# Ctdspl2, CTD small phosphatase-like protein 2 in Mus musculus

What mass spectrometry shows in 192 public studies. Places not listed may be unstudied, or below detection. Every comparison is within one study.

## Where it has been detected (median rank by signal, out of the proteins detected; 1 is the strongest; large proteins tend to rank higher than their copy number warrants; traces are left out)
lung adenocarcinoma cells | rank 640 of 5500 (1 study)
induced regulatory T cells | rank 910 of 3800 (1 study)
Th2 cells | rank 1900 of 7200 (2 studies, 1500 to 2300)
T cells | rank 2000 of 6100 (3 studies, 2000 to 2700)
hepatoma cells | rank 2500 of 8600 (1 study)
pluripotent stem cells | rank 2300 of 7000 (1 study)
MEF cells | rank 2000 of 5100 (1 study)
MIN6 cells | rank 2600 of 8300 (1 study)
Neuro-2a cells | rank 2500 of 7200 (2 studies, 1900 to 3100)
lymph node T cells | rank 2500 of 7000 (1 study)
CD4+ T cells | rank 2500 of 7100 (6 studies, 2000 to 3400)
spermatocytes | rank 2600 of 7000 (1 study)
thymus | rank 2800 of 7900 (2 studies, 2500 to 3100)
pancreatic cancer organoids | rank 2300 of 5100 (1 study)
MutuDC cells | rank 2600 of 6400 (1 study)
lung tumor | rank 2200 of 4400 (1 study)
hematopoietic progenitor cells | rank 2700 of 6600 (1 study)
NIH-3T3 cells | rank 2800 of 6800 (3 studies, 2100 to 3100)
J774A.1 cells | rank 2700 of 5900 (1 study)
bone marrow pro/pre-B cells | rank 2200 of 4200 (1 study)
γδT17 cells | rank 2700 of 6100 (1 study)
Hepa 1-6 cells | rank 3100 of 7800 (1 study)
NSC-34 cells | rank 2800 of 6300 (1 study)
glomeruli | rank 3500 of 9700 (1 study)
anterior presomitic mesoderm | rank 3100 of 7500 (1 study)
MH22a cells | rank 2900 of 6300 (1 study)
CGR8 cells | rank 2900 of 6000 (1 study)
colon epithelium (Mus musculus with Citrobacter rodentium) | rank 3000 of 6300 (1 study)
pelvis | rank 2900 of 6100 (1 study)
GT1-7 cells | rank 2400 of 4200 (1 study)
spleen B cells | rank 2900 of 5900 (2 studies)
naive CD8+ T cells | rank 2500 of 4300 (1 study)
activated CD4+ T cells | rank 2600 of 4600 (2 studies, 2300 to 2900)
forearm bone | rank 3100 of 6400 (1 study)
glomerular endothelial cells | rank 2500 of 4000 (1 study)
CD8+ T cells | rank 3200 of 6800 (10 studies, middle half 2500 to 3600)
femur | rank 3100 of 6200 (1 study)
N9 microglia | rank 3100 of 6300 (1 study)
blood progenitor cells | rank 3600 of 8300 (1 study)
retinal progenitor cells | rank 2700 of 4700 (1 study)
round spermatids | rank 3300 of 7000 (1 study)
ML-1 cells | rank 3300 of 7000 (1 study)
bone marrow neutrophils | rank 2600 of 4100 (2 studies, 2300 to 2800)
spermatogonia | rank 3100 of 5900 (2 studies, 3000 to 3100)
preMegE bone marrow progenitors | rank 2600 of 4200 (1 study)
bone marrow inflammatory monocytes | rank 3300 of 6700 (1 study)
natural killer cells | rank 2800 of 4600 (2 studies, 2500 to 3000)
retina | rank 3200 of 6100 (3 studies, 2800 to 4600)
embryonic stem cells | rank 3000 of 5300 (14 studies, middle half 2700 to 3200)
cytotoxic T cells | rank 3300 of 6600 (5 studies, 2200 to 3800)
preCFU-E bone marrow progenitors | rank 2700 of 4400 (1 study)
B cells | rank 3400 of 6800 (2 studies, 3000 to 3800)
immortalized bone marrow-derived macrophages | rank 3200 of 5700 (2 studies, 2800 to 3500)
inhibitory forebrain neurons | rank 2600 of 3800 (1 study)
BMA3.1A7 cells | rank 3100 of 5500 (1 study)
AML cells | rank 3200 of 5600 (1 study)
activated B cells | rank 3700 of 7800 (2 studies, 3200 to 4300)
forebrain excitatory neurons | rank 2900 of 4700 (1 study)
microglia | rank 3700 of 7200 (2 studies, 2900 to 4500)
embryonic fibroblasts | rank 3600 of 6800 (11 studies, middle half 3400 to 4200)
mast cells | rank 3600 of 6600 (1 study)
cardiac outflow tract | rank 3500 of 6200 (1 study)
colon epithelial cells | rank 3900 of 7700 (1 study)
somites | rank 3900 of 7500 (1 study)
embryo head | rank 3800 of 7400 (1 study)
neocortex | rank 3200 of 5100 (1 study)
kidney glomerulus | rank 4200 of 8800 (1 study)
Hoxb8 progenitor cells | rank 3200 of 4800 (1 study)
B16-F10 cells | rank 4000 of 7400 (1 study)
Ba/F3 cells | rank 3400 of 5300 (2 studies, 3100 to 3700)
fibroblasts | rank 3800 of 6400 (2 studies, 3200 to 4300)
E0771 cells | rank 3700 of 6000 (1 study)
mIMCD3 cells | rank 3500 of 5500 (1 study)
RAW264.7 cells | rank 3800 of 6200 (1 study)
posterior presomitic mesoderm | rank 4100 of 7400 (1 study)
cerebellum | rank 4000 of 6700 (4 studies, 3000 to 4600)
muscle stem cells | rank 3700 of 5900 (2 studies, 2900 to 4500)
cortical neurons | rank 3900 of 6500 (4 studies, 2400 to 5800)
splenic red pulp macrophages | rank 3900 of 6400 (1 study)
cancer-associated fibroblasts | rank 3700 of 5500 (1 study)
gastruloids | rank 3500 of 5000 (1 study)
bone marrow-derived macrophages | rank 4000 of 6400 (4 studies, 2100 to 4700)
spleen | rank 4500 of 8200 (6 studies, 2900 to 5900)
lung | rank 4500 of 7700 (6 studies, 3400 to 5700)
ovary | rank 4600 of 7900 (1 study)
liver sinusoidal endothelial cells | rank 4200 of 6500 (1 study)
LM3 cells | rank 3900 of 5800 (1 study)
Th17 cells | rank 4000 of 6000 (1 study)
peritoneal macrophages | rank 4400 of 6800 (1 study)
BV-2 cells | rank 4500 of 7100 (2 studies, 3900 to 5200)
primary myoblasts | rank 4200 of 6000 (1 study)
glomerulus | rank 4300 of 6300 (3 studies, 3400 to 5700)
spinal cord macrophages | rank 5000 of 8400 (1 study)
C2C12 cells | rank 4700 of 7200 (1 study)
thoracic aorta | rank 4900 of 7900 (1 study)
cortical astrocytes | rank 4500 of 6500 (1 study)
testis | rank 5500 of 9600 (2 studies, 5200 to 5800)
IMG microglial cells | rank 5000 of 7700 (2 studies, 4500 to 5500)
brain endothelial cells | rank 4900 of 7200 (1 study)
kidney | rank 5300 of 8100 (4 studies, 2600 to 6500)
striatum | rank 5600 of 8800 (1 study)
brain | rank 6200 of 9700 (2 studies, 6200 to 6300)
hippocampus | rank 5800 of 8400 (1 study)
primary neurons | rank 6300 of 9200 (1 study)
liver | rank 6800 of 11000 (1 study)

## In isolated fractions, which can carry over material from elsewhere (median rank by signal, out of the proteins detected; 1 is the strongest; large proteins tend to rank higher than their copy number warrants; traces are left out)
brain endothelial cells, extracellular vesicles | rank 330 of 4900 (1 study)
embryonic fibroblasts, chromatin gradient fraction 4 | rank 240 of 1900 (1 study)
pluripotent stem cells, chromatin | rank 620 of 5600 (1 study)
leptotene/zygotene spermatocytes, chromatin | rank 440 of 1700 (1 study)
embryonic stem cells, chromatin | rank 810 of 4200 (3 studies, 550 to 1700)
embryonic stem cells, nucleus | rank 1400 of 6700 (1 study)
C2C12 cells, nucleus | rank 1400 of 5800 (1 study)

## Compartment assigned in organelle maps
nuclear chromatin | E14TG2a cells
chromatin | E14TG2a cells

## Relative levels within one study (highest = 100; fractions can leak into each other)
microglia 100, BV-2 cells 21, cultured microglia 12
fractions of neural stem cells: nucleus 100, whole 6, cytosol 3

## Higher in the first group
XO vs XX wild type [female 1.8 XX mouse embryonic stem cells]: 1.5-fold (n=6)
2i + LIF medium vs serum + LIF medium [chromatin purified by SPACE from 46C mouse embryonic stem cells]: 1.6-fold (n=2)
LPS (24 h) vs untreated, in MARCKS knockout cells [immortalized mouse macrophages with CRISPR MARCKS knockout]: 3.2-fold (n=3)
wild-type Citrobacter rodentium infection vs uninfected [intestinal epithelial cells isolated from the colon of mice]: 1.5-fold (n=2)
early pachytene vs zygotene spermatocytes [sorted male germ cells from mouse testis]: 1.9-fold (n=3)

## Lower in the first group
Compound 27 Elovl1 inhibitor (7 days) vs vehicle [membrane fraction of bone marrow cells from INR leukemic mice co-cultured with bone marrow endothelial cells]: quantified only in 7 d vehicle (n=3)
CD3/CD28 activation for 48 h vs non-stimulated, empty vector [primary CD4+ T cells from mice transduced with an empty vector]: 1.5-fold (n=4)
C. rodentium-attached vs non-attached cells, wild-type infection at 6 dpi [EpCAM+ colonic epithelial cells sorted from distal colon of C57BL/6 mice]: 1.3-fold (n=3)
C. rodentium-attached vs non-attached cells, CRM12 infection at 6 dpi [EpCAM+ colonic epithelial cells sorted from distal colon of C57BL/6 mice]: 1.3-fold (n=3)
day 3 vs day 0 of reprogramming, wild-type [mouse embryonic fibroblasts and early iPSC colonies during reprogramming with Yamanaka factors]: 3.3-fold (n=3)
day 3 vs day 0 of reprogramming, CYLD-deficient [mouse embryonic fibroblasts and early iPSC colonies during reprogramming with Yamanaka factors]: 2.6-fold (n=3)
day 4 neutrophils vs day 0 progenitors, control cells [neutrophils differentiated from mouse Hoxb8 cells for 4 days vs mouse Hoxb8 cell-derived progenitors, before differentiation]: 1.6-fold (n=3)
differentiated enterocyte-like state (Wnt inhibition with IWP-2) vs crypt-like state (Wnt stimulation with CHIR99021) [mini-gut organoids grown from mouse Lgr5+ intestinal stem cells in Matrigel]: 2.2-fold (n=3)
differentiated (Wnt inhibition, IWP-2) vs crypt-like (Wnt stimulation, CHIR99021) [mini-gut organoids grown in Matrigel from mouse Lgr5+ intestinal stem cells]: 2.3-fold (n=3)
Foxn1 overexpression vs GFP control, both in normoxia [cultured mouse keratinocytes co-cultured with dermal fibroblasts]: 1.9-fold
4 weeks vs 1 week of age [kidney of C57BL/6J mice]: 2.7-fold (n=10)
Neisseria OMVs (50 µg/mL, 24 h) vs PBS [mouse macrophages in culture]: 2-fold (n=3)
IgE and IL-4 vs untreated [cultured primary mouse mast cells]: 1.5-fold (n=4)
IL-4 and IL-33 vs untreated [cultured primary mouse mast cells]: 1.7-fold (n=4)
IgE, IL-4 and IL-33 vs untreated [cultured primary mouse mast cells]: 2.3-fold (n=4)
round spermatids vs late diplotene spermatocytes [sorted male germ cells from mouse testis]: 1.7-fold (n=3)
imiquimod with vehicle gel vs vehicle gel only [back skin of adult mice]: 1.6-fold (n=6)
zygotene vs leptotene spermatocytes [sorted male germ cells from mouse testis]: 2.9-fold (n=3)

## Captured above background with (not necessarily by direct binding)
EdU pulse vs DMSO control, harvested immediately [streptavidin pull-downs of EdU-labelled DNA-bound proteins from murine polyomavirus-infected C57 mouse embryonic fibroblasts]: quantified only in Pulse EdU (n=5)
EdU pulse-chase (2 h) vs DMSO control with 2 h chase [streptavidin pull-downs of EdU-labelled DNA-bound proteins from murine polyomavirus-infected C57 mouse embryonic fibroblasts]: quantified only in Chase EdU (n=5)

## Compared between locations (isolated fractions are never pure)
kidney vs liver, ZT10 [Mus musculus nuclear extract]: 1.6-fold higher (n=3)
lung vs liver, ZT10 [Mus musculus nuclear extract]: 2.5-fold higher (n=3)
nucleus vs whole cell input [mouse neural stem cells]: 16-fold higher (n=4)
nucleus vs cytosol [mouse neural stem cells]: 32-fold higher (n=4)
podocytes vs endothelial cells [Mus musculus]: 1.8-fold lower (n=5)

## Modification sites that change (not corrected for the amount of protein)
S13 phosphorylation (Q8BG15): HBSS starvation (1 h) vs fed DMEM, in ULK1-re-expressing cells [ULK1/ULK2 double knockout mouse embryonic fibroblasts]: 1.7-fold lower (n=5)
S13 phosphorylation (Q8BG15): day 3 vs day 1 after plating, Erk1 R84H [mouse NIH3T3 cell clones stably expressing human Erk1]: 5.6-fold lower (n=3)
S13 phosphorylation (Q8BG15): day 3 vs day 1 after plating, Erk1 R84S [mouse NIH3T3 cell clones stably expressing human Erk1]: 2.4-fold lower (n=3)
S134 phosphorylation (Q8BG15): JAK2 V617F vs wild-type JAK2, both untreated [mouse Ba/F3 pro-B cells expressing JAK2]: 1.9-fold higher (n=4)
S134 phosphorylation (Q8BG15): ruxolitinib and EPO vs EPO alone, wild-type JAK2 [mouse Ba/F3 pro-B cells expressing JAK2]: quantified only in WT EPO (n=4)
S134 phosphorylation (Q8BG15): quizartinib (24 h) vs untreated [mouse Ba/F3 cells expressing FLT3-ITD with the insertion in the juxtamembrane domain]: 1.8-fold lower (n=4)
S134 phosphorylation (Q8BG15): day 3 vs day 1 after plating, Erk1 R84H [mouse NIH3T3 cell clones stably expressing human Erk1]: 4.3-fold lower (n=3)
S165 phosphorylation (Q8BG15): 4OHT induction of cRAF-ErT2 (2 h) vs non-induced, both with DMSO [Erk1-knockout, Erk2-null mouse embryonic stem cells expressing analogue-sensitive Erk2 Q103A and inducible cRAF-ErT2]: 1.3-fold higher (n=3)
S28 phosphorylation (Q8BG15): insulin (100 nM, 10 min) vs no insulin, in dexamethasone-treated cells [mouse 3T3-L1 adipocytes differentiated in culture]: quantified only in dex insulin (n=4)
S28 phosphorylation (Q8BG15): JAK2 V617F vs wild-type JAK2, both untreated [mouse Ba/F3 pro-B cells expressing JAK2]: quantified only in V617F untreated (n=4)
S28 phosphorylation (Q8BG15): EPO vs untreated, wild-type JAK2 [mouse Ba/F3 pro-B cells expressing JAK2]: quantified only in WT EPO (n=4)
S28 phosphorylation (Q8BG15): HBSS starvation (1 h) vs fed DMEM, in ULK1-re-expressing cells [ULK1/ULK2 double knockout mouse embryonic fibroblasts]: 4.8-fold lower (n=5)
S28 phosphorylation (Q8BG15): 5 min of epiblast-like cell induction vs untreated [mouse embryonic stem cells (E14TG2a) differentiated towards epiblast-like cells]: 5.3-fold higher (n=4)
S28 phosphorylation (Q8BG15): 30 min of epiblast-like cell induction vs untreated [mouse embryonic stem cells (E14TG2a) differentiated towards epiblast-like cells]: 6-fold higher (n=4)
S28 phosphorylation (Q8BG15): 32 °C vs 37 °C, both in 350 mOsm/l medium [quiescent primary lung fibroblasts from mice, grown to confluence in culture]: 2.6-fold lower (n=2)
S9 phosphorylation (Q8BG15): insulin stimulation vs no insulin, both untreated [3T3-L1 adipocytes differentiated in culture from fibroblasts]: quantified only in control insulin (n=4)
S9 phosphorylation (Q8BG15): ruxolitinib and EPO vs EPO alone, wild-type JAK2 [mouse Ba/F3 pro-B cells expressing JAK2]: 3.6-fold lower (n=4)
S9 phosphorylation (Q8BG15): pilocarpine-induced status epilepticus vs mock treatment, both 4 h after, diazepam given to both [hippocampus of adult male C57BL/6N mice]: 3.4-fold higher (n=4)
T86 phosphorylation (Q8BG15): etoposide (0.5 µM, 4 h) vs untreated [mouse embryonic stem cells grown in SILAC medium]: 1.7-fold lower (n=2)